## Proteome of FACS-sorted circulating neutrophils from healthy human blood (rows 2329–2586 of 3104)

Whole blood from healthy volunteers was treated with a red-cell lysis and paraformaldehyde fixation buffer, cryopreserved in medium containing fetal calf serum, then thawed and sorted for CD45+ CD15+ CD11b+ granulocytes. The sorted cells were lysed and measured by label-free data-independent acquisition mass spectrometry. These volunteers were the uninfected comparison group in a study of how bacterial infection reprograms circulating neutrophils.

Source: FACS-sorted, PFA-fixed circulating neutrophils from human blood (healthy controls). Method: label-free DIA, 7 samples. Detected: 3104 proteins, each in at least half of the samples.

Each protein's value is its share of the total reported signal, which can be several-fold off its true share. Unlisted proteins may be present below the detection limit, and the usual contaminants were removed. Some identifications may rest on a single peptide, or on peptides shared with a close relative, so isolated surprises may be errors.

CORO1B (Coronin-1B): 8 ppm; DHRS7B (Dehydrogenase/reductase SDR family member 7B): 8 ppm; NDUFS7 (NADH dehydrogenase [ubiquinone] iron-sulfur protein 7, mitochondrial): 8 ppm; EXOC6 (Exocyst complex component 6): 8 ppm; ITGA6 (Integrin alpha-6): 8 ppm; OSBPL1A (Oxysterol-binding protein-related protein 1): 8 ppm; P2RX4 (P2X purinoceptor 4): 8 ppm; CBX5 (Chromobox protein homolog 5): 7.9 ppm; USP9Y (Ubiquitin carboxyl-terminal hydrolase 9Y): 7.9 ppm; ARAF (Serine/threonine-protein kinase A-Raf): 7.9 ppm; OSBPL9 (Oxysterol-binding protein-related protein 9): 7.9 ppm; PLAC8 (Placenta-specific gene 8 protein): 7.9 ppm; MYO5A (Unconventional myosin-Va): 7.9 ppm; AHCTF1 (Protein ELYS): 7.9 ppm; CYB561D2 (Transmembrane reductase CYB561D2): 7.9 ppm; SNRPF (Small nuclear ribonucleoprotein F): 7.9 ppm.
STARD3NL (STARD3 N-terminal-like protein): 7.9 ppm; SYMPK (Symplekin): 7.9 ppm; COMMD4 (COMM domain-containing protein 4): 7.8 ppm; VAC14 (Protein VAC14 homolog): 7.8 ppm; GDAP2 (Ganglioside-induced differentiation-associated protein 2): 7.8 ppm; GATAD2A (Transcriptional repressor p66-alpha): 7.8 ppm; RAB13 (Ras-related protein Rab-13): 7.8 ppm; NPC1 (NPC intracellular cholesterol transporter 1): 7.8 ppm; LRRFIP1 (Leucine-rich repeat flightless-interacting protein 1): 7.8 ppm; HAGH (Hydroxyacylglutathione hydrolase, mitochondrial): 7.8 ppm; PLRG1 (Pleiotropic regulator 1): 7.8 ppm; PLAU (Urokinase-type plasminogen activator): 7.8 ppm; WARS1 (Tryptophan--tRNA ligase, cytoplasmic): 7.8 ppm; PLEKHF2 (Pleckstrin homology domain-containing family F member 2): 7.8 ppm; RBP7 (Retinoid-binding protein 7): 7.8 ppm; LETM1 (Mitochondrial proton/calcium exchanger protein): 7.8 ppm.
ZC3H11A (Zinc finger CCCH domain-containing protein 11A): 7.8 ppm; ATP9A (Probable phospholipid-transporting ATPase IIA): 7.8 ppm; NUP54 (Nucleoporin p54): 7.8 ppm; EMC2 (ER membrane protein complex subunit 2): 7.7 ppm; NMI (N-myc-interactor): 7.7 ppm; WASHC1 (WASH complex subunit 1): 7.7 ppm; SMAD9 (Mothers against decapentaplegic homolog 9): 7.7 ppm; UPF1 (Regulator of nonsense transcripts 1): 7.7 ppm; CAPNS1 (Calpain small subunit 1): 7.7 ppm; PKLR (Pyruvate kinase PKLR): 7.6 ppm; EML6 (Echinoderm microtubule-associated protein-like 6): 7.6 ppm; SBF1 (Myotubularin-related protein 5): 7.6 ppm; SEMA4D (Semaphorin-4D): 7.6 ppm; PNPLA6 (Patatin-like phospholipase domain-containing protein 6): 7.6 ppm; METTL9 (Protein-L-histidine N-pros-methyltransferase): 7.6 ppm; NUP214 (Nuclear pore complex protein Nup214): 7.6 ppm.
NDUFC2 (NADH dehydrogenase [ubiquinone] 1 subunit C2): 7.6 ppm; SMPD4 (Sphingomyelin phosphodiesterase 4): 7.6 ppm; DOCK11 (Dedicator of cytokinesis protein 11): 7.6 ppm; MLKL (Mixed lineage kinase domain-like protein): 7.6 ppm; APOOL (MICOS complex subunit MIC27): 7.6 ppm; ELF1 (ETS-related transcription factor Elf-1): 7.5 ppm; ABHD12 (Lysophosphatidylserine lipase ABHD12): 7.5 ppm; TMEM258 (Dolichyl-diphosphooligosaccharide--protein glycosyltransferase subunit TMEM258): 7.5 ppm; MOB4 (MOB-like protein phocein): 7.5 ppm; SNTB2 (Beta-2-syntrophin): 7.5 ppm; PPIG (Peptidyl-prolyl cis-trans isomerase G): 7.5 ppm; RPS23 (Small ribosomal subunit protein uS12): 7.5 ppm; RBBP7 (Histone-binding protein RBBP7): 7.5 ppm; FGFR1OP2 (FGFR1 oncogene partner 2): 7.5 ppm; TYK2 (Non-receptor tyrosine-protein kinase TYK2): 7.5 ppm; LARS1 (Leucine--tRNA ligase, cytoplasmic): 7.5 ppm.
TRIR (Telomerase RNA component interacting RNase): 7.5 ppm; RFT1 (Man(5)GlcNAc(2)-PP-dolichol translocation protein RFT1): 7.4 ppm; FAU (Ubiquitin-like FUBI-ribosomal protein eS30 fusion protein): 7.4 ppm; WASHC3 (WASH complex subunit 3): 7.4 ppm; RPS29 (Small ribosomal subunit protein uS14): 7.4 ppm; NEK7 (Serine/threonine-protein kinase Nek7): 7.4 ppm; SLC67A1 (Solute carrier family 67 member A1): 7.3 ppm; INTS10 (Integrator complex subunit 10): 7.3 ppm; COMMD1 (COMM domain-containing protein 1): 7.3 ppm; CARS2 (Probable cysteine--tRNA ligase, mitochondrial): 7.3 ppm; RPS6KA2 (Ribosomal protein S6 kinase alpha-2): 7.3 ppm; VARS1 (Valine--tRNA ligase): 7.3 ppm; SLC3A2 (Amino acid transporter heavy chain SLC3A2): 7.3 ppm; SLC41A3 (Solute carrier family 41 member 3): 7.3 ppm; AUP1 (Lipid droplet-regulating VLDL assembly factor AUP1): 7.3 ppm; GTF2B (Transcription initiation factor IIB): 7.3 ppm.
SLC25A1 (Tricarboxylate transport protein, mitochondrial): 7.3 ppm; TESC (Calcineurin B homologous protein 3): 7.3 ppm; MZB1 (Marginal zone B- and B1-cell-specific protein): 7.3 ppm; NEDD4 (E3 ubiquitin-protein ligase NEDD4): 7.3 ppm; VIPAS39 (Spermatogenesis-defective protein 39 homolog): 7.3 ppm; WDR18 (WD repeat-containing protein 18): 7.3 ppm; TBL1X (F-box-like/WD repeat-containing protein TBL1X): 7.2 ppm; CAD (Multifunctional protein CAD): 7.2 ppm; ZNF787 (Zinc finger protein 787): 7.2 ppm; PTGES2 (Prostaglandin E synthase 2): 7.2 ppm; PLEKHA2 (Pleckstrin homology domain-containing family A member 2): 7.2 ppm; RNF130 (E3 ubiquitin-protein ligase RNF130): 7.2 ppm; EIF3I (Eukaryotic translation initiation factor 3 subunit I): 7.1 ppm; TREML2 (Trem-like transcript 2 protein): 7.1 ppm; GALNT7 (N-acetylgalactosaminyltransferase 7): 7.1 ppm; MIA3 (Transport and Golgi organization protein 1 homolog): 7.1 ppm.
CLCN7 (H(+)/Cl(-) exchange transporter 7): 7.1 ppm; DERA (Deoxyribose-phosphate aldolase): 7.1 ppm; WDFY3 (WD repeat and FYVE domain-containing protein 3): 7.1 ppm; SRPK2 (SRSF protein kinase 2): 7.1 ppm; MARK3 (MAP/microtubule affinity-regulating kinase 3): 7.1 ppm; DGUOK (Deoxyguanosine kinase, mitochondrial): 7.1 ppm; CCDC33 (Coiled-coil domain-containing protein 33): 7.1 ppm; EMC3 (ER membrane protein complex subunit 3): 7.1 ppm; SLC66A3 (Solute carrier family 66 member 3): 7.1 ppm; TRAF3IP3 (TRAF3-interacting JNK-activating modulator): 7 ppm; AVL9 (Late secretory pathway protein AVL9 homolog): 7 ppm; ZBED1 (E3 SUMO-protein ligase ZBED1): 7 ppm; TIMM50 (Mitochondrial import inner membrane translocase subunit TIM50): 7 ppm; CMAS (N-acylneuraminate cytidylyltransferase): 7 ppm; RBMXL1 (RNA binding motif protein, X-linked-like-1): 6.9 ppm; KDSR (3-ketodihydrosphingosine reductase): 6.9 ppm.
DPAGT1 (UDP-N-acetylglucosamine--dolichyl-phosphate N-acetylglucosaminephosphotransferase): 6.9 ppm; XRN1 (5'-3' exoribonuclease 1): 6.9 ppm; RAD23A (UV excision repair protein RAD23 homolog A): 6.9 ppm; TARM1 (T-cell-interacting, activating receptor on myeloid cells protein 1): 6.9 ppm; CHMP3 (Charged multivesicular body protein 3): 6.9 ppm; SOWAHD (Ankyrin repeat domain-containing protein SOWAHD): 6.9 ppm; PARP9 (Protein mono-ADP-ribosyltransferase PARP9): 6.9 ppm; OGFRL1 (Opioid growth factor receptor-like protein 1): 6.9 ppm; MSL1 (Male-specific lethal 1 homolog): 6.9 ppm; TRAPPC9 (Trafficking protein particle complex subunit 9): 6.9 ppm; AIMP2 (Aminoacyl tRNA synthase complex-interacting multifunctional protein 2): 6.9 ppm; KCNJ15 (ATP-sensitive inward rectifier potassium channel 15): 6.9 ppm; AGL (Glycogen debranching enzyme): 6.8 ppm; BCAS2 (Pre-mRNA-splicing factor SPF27): 6.8 ppm; POLR2J (DNA-directed RNA polymerase II subunit RPB11-a): 6.8 ppm; NDUFA11 (NADH dehydrogenase [ubiquinone] 1 alpha subcomplex subunit 11): 6.8 ppm.
PPP1R7 (Protein phosphatase 1 regulatory subunit 7): 6.8 ppm; MPC2 (Mitochondrial pyruvate carrier 2): 6.8 ppm; SH3BGRL (Adapter SH3BGRL): 6.8 ppm; STAT6 (Signal transducer and activator of transcription 6): 6.8 ppm; DENND2D (DENN domain-containing protein 2D): 6.8 ppm; PCNP (PEST proteolytic signal-containing nuclear protein): 6.8 ppm; RMC1 (Regulator of MON1-CCZ1 complex): 6.8 ppm; WLS (Protein wntless homolog): 6.8 ppm; ARID3A (AT-rich interactive domain-containing protein 3A): 6.8 ppm; UPP1 (Uridine phosphorylase 1): 6.8 ppm; SCARB2 (Lysosome membrane protein 2): 6.7 ppm; EXOC1 (Exocyst complex component 1): 6.7 ppm; SRRM1 (Serine/arginine repetitive matrix protein 1): 6.7 ppm; NENF (Neudesin): 6.7 ppm; PELO (Protein pelota homolog): 6.7 ppm; PIN4 (Peptidyl-prolyl cis-trans isomerase NIMA-interacting 4): 6.7 ppm.
SCFD1 (Sec1 family domain-containing protein 1): 6.7 ppm; EPN3 (Epsin-3): 6.7 ppm; CTCF (Transcriptional repressor CTCF): 6.7 ppm; STX8 (Syntaxin-8): 6.7 ppm; EXOC7 (Exocyst complex component 7): 6.7 ppm; BAZ1A (Bromodomain adjacent to zinc finger domain protein 1A): 6.7 ppm; STK25 (Serine/threonine-protein kinase 25): 6.7 ppm; DGAT1 (Diacylglycerol O-acyltransferase 1): 6.7 ppm; MED23 (Mediator of RNA polymerase II transcription subunit 23): 6.7 ppm; RXRA (Retinoic acid receptor RXR-alpha): 6.6 ppm; PDCD10 (Programmed cell death protein 10): 6.6 ppm; TOR1AIP2 (Torsin-1A-interacting protein 2): 6.6 ppm; PRPF38A (Pre-mRNA-splicing factor 38A): 6.6 ppm; TRADD (Tumor necrosis factor receptor type 1-associated DEATH domain protein): 6.6 ppm; LGALS12 (Galectin-12): 6.6 ppm; BAK1 (Bcl-2 homologous antagonist/killer): 6.6 ppm.
TGOLN2 (Trans-Golgi network integral membrane protein 2): 6.6 ppm; CPB2 (Carboxypeptidase B2): 6.6 ppm; POLR2G (DNA-directed RNA polymerase II subunit RPB7): 6.6 ppm; ADAM17 (Disintegrin and metalloproteinase domain-containing protein 17): 6.6 ppm; NDUFB3 (NADH dehydrogenase [ubiquinone] 1 beta subcomplex subunit 3): 6.6 ppm; UBTF (Nucleolar transcription factor 1): 6.6 ppm; GOLGA2 (Golgin subfamily A member 2): 6.6 ppm; MEGF9 (Multiple epidermal growth factor-like domains protein 9): 6.6 ppm; AGTPBP1 (Cytosolic carboxypeptidase 1): 6.6 ppm; DSTN (Destrin): 6.6 ppm; CTDSP1 (Carboxy-terminal domain RNA polymerase II polypeptide A small phosphatase 1): 6.6 ppm; SEPHS1 (Selenide, water dikinase 1): 6.6 ppm; G3BP1 (Ras GTPase-activating protein-binding protein 1): 6.6 ppm; LRPAP1 (Alpha-2-macroglobulin receptor-associated protein): 6.5 ppm; PPIE (Peptidyl-prolyl cis-trans isomerase E): 6.5 ppm; PSMC4 (26S proteasome regulatory subunit 6B): 6.5 ppm.
PHC2 (Polyhomeotic-like protein 2): 6.5 ppm; PRKAA1 (5'-AMP-activated protein kinase catalytic subunit alpha-1): 6.5 ppm; DENND1C (DENN domain-containing protein 1C): 6.5 ppm; NDUFV3 (NADH dehydrogenase [ubiquinone] flavoprotein 3, mitochondrial): 6.5 ppm; GRPEL1 (GrpE protein homolog 1, mitochondrial): 6.4 ppm; PELP1 (Proline-, glutamic acid- and leucine-rich protein 1): 6.4 ppm; SLC4A2 (Anion exchange protein 2): 6.4 ppm; PNN (Pinin): 6.4 ppm; HDAC2 (Histone deacetylase 2): 6.4 ppm; SLC9A1 (Sodium/hydrogen exchanger 1): 6.4 ppm; ZMYND8 (MYND-type zinc finger-containing chromatin reader ZMYND8): 6.4 ppm; EED (Polycomb protein EED): 6.4 ppm; ZFAND2B (AN1-type zinc finger protein 2B): 6.4 ppm; SEH1L (Nucleoporin SEH1): 6.4 ppm; COX7A2L (Cytochrome c oxidase subunit 7A2-like, mitochondrial): 6.4 ppm; RELA (Transcription factor p65): 6.4 ppm.
UNC45A (Protein unc-45 homolog A): 6.4 ppm; LMBRD1 (Lysosomal cobalamin transport escort protein LMBD1): 6.3 ppm; SRPK1 (SRSF protein kinase 1): 6.3 ppm; MT-ND2 (NADH-ubiquinone oxidoreductase chain 2): 6.3 ppm; NSUN2 (RNA cytosine C(5)-methyltransferase NSUN2): 6.3 ppm; PRKAB1 (5'-AMP-activated protein kinase subunit beta-1): 6.3 ppm; NDEL1 (Nuclear distribution protein nudE-like 1): 6.3 ppm; INTS5 (Integrator complex subunit 5): 6.3 ppm; ATL2 (Atlastin-2): 6.3 ppm; CLPTM1L (Lipid scramblase CLPTM1L): 6.3 ppm; DPEP2 (Dipeptidase 2): 6.3 ppm; SLC11A1 (Natural resistance-associated macrophage protein 1): 6.3 ppm; INTS3 (Integrator complex subunit 3): 6.3 ppm; TRRAP (Transformation/transcription domain-associated protein): 6.2 ppm; TRIM33 (E3 ubiquitin-protein ligase TRIM33): 6.2 ppm; STAT1 (Signal transducer and activator of transcription 1-alpha/beta): 6.2 ppm.
VMA12 (Vacuolar ATPase assembly protein VMA12): 6.2 ppm; RBM22 (Pre-mRNA-splicing factor RBM22): 6.2 ppm; DTX3L (E3 ubiquitin-protein ligase DTX3L): 6.2 ppm; GTF2F2 (General transcription factor IIF subunit 2): 6.2 ppm; PTPN23 (Tyrosine-protein phosphatase non-receptor type 23): 6.1 ppm; CXorf38 (Uncharacterized protein CXorf38): 6.1 ppm; MPP1 (55 kDa erythrocyte membrane protein): 6.1 ppm; OAS3 (2'-5'-oligoadenylate synthase 3): 6.1 ppm; PSMB4 (Proteasome subunit beta type-4): 6.1 ppm; TRPV2 (Transient receptor potential cation channel subfamily V member 2): 6.1 ppm; INTS11 (Integrator complex subunit 11): 6.1 ppm; PSMD4 (26S proteasome non-ATPase regulatory subunit 4): 6.1 ppm; MAPRE2 (Microtubule-associated protein RP/EB family member 2): 6.1 ppm; HPRT1 (Hypoxanthine-guanine phosphoribosyltransferase): 6.1 ppm; SUPT6H (Transcription elongation factor SPT6): 6.1 ppm; EEF1E1 (Eukaryotic translation elongation factor 1 epsilon-1): 6.1 ppm.
MTMR3 (Phosphatidylinositol-3,5-bisphosphate 3-phosphatase MTMR3): 6.1 ppm; HTRA2 (Serine protease HTRA2, mitochondrial): 6.1 ppm; EIF4A2 (Eukaryotic initiation factor 4A-II): 6.1 ppm; GABPA (GA-binding protein alpha chain): 6.1 ppm; DPY19L1 (Dpy-19 like C-mannosyltransferase 1): 6.1 ppm; MYCBP (c-Myc-binding protein): 6 ppm; ABHD5 (1-acylglycerol-3-phosphate O-acyltransferase ABHD5): 6 ppm; CPQ (Carboxypeptidase Q): 6 ppm; TLR1 (Toll-like receptor 1): 6 ppm; ADK (Adenosine kinase): 6 ppm; RBBP5 (Retinoblastoma-binding protein 5): 6 ppm; OSBP (Oxysterol-binding protein 1): 6 ppm; CLPB (Mitochondrial disaggregase): 6 ppm; WDR11 (WD repeat-containing protein 11): 5.9 ppm; RTF1 (RNA polymerase-associated protein RTF1 homolog): 5.9 ppm; EIF3H (Eukaryotic translation initiation factor 3 subunit H): 5.9 ppm.
STEAP3 (Metalloreductase STEAP3): 5.9 ppm; PDCD4 (Programmed cell death protein 4): 5.9 ppm; TRAPPC11 (Trafficking protein particle complex subunit 11): 5.9 ppm; CLPTM1 (Putative lipid scramblase CLPTM1): 5.9 ppm; AP1G2 (AP-1 complex subunit gamma-like 2): 5.9 ppm; PRKAR2A (cAMP-dependent protein kinase type II-alpha regulatory subunit): 5.9 ppm; PTPRA (Receptor-type tyrosine-protein phosphatase alpha): 5.9 ppm; CDK11B (Cyclin-dependent kinase 11B): 5.9 ppm; CIAO1 (Probable cytosolic iron-sulfur protein assembly protein CIAO1): 5.9 ppm; FXN (Frataxin, mitochondrial): 5.8 ppm; KARS1 (Lysine--tRNA ligase): 5.8 ppm; DUT (Deoxyuridine 5'-triphosphate nucleotidohydrolase, mitochondrial): 5.8 ppm; NDUFB7 (NADH dehydrogenase [ubiquinone] 1 beta subcomplex subunit 7): 5.8 ppm; CHUK (Inhibitor of nuclear factor kappa-B kinase subunit alpha): 5.8 ppm; RBM15 (RNA-binding protein 15): 5.8 ppm; GPS1 (COP9 signalosome complex subunit 1): 5.8 ppm.
SLTM (SAFB-like transcription modulator): 5.8 ppm; LRP10 (Low-density lipoprotein receptor-related protein 10): 5.8 ppm.